# Saccharomyces cerevisiae PHO12 (Acid phosphatase PHO12)

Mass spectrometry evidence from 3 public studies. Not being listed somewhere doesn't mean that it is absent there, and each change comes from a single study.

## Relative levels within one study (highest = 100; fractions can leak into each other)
fractions of cultured cells: 100 kDa filter retentate 100, 50 kDa filter retentate 58

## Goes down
rrp6 deletion vs wild type, both naive — Saccharomyces cerevisiae BY4741 rrp6 deletion cells vs Saccharomyces cerevisiae BY4741 wild-type cells — 1.5x (n=4)
ubc4 deletion vs wild type — exponentially growing Saccharomyces cerevisiae W303 cells in YEPD medium at 25 °C — 3x (n=3)